STX18 Uncharacterized protein, Bos taurus [A5PJR7]

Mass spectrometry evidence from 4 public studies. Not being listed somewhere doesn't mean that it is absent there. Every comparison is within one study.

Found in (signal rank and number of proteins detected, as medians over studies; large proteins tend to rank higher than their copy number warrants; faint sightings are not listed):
myoblasts	no. 1700 of 4800 (1 study)
granulosa cells	no. 2100 of 4100 (1 study)
anterior pituitary	no. 2400 of 3800 (1 study)
testis	no. 3000 of 4400 (1 study)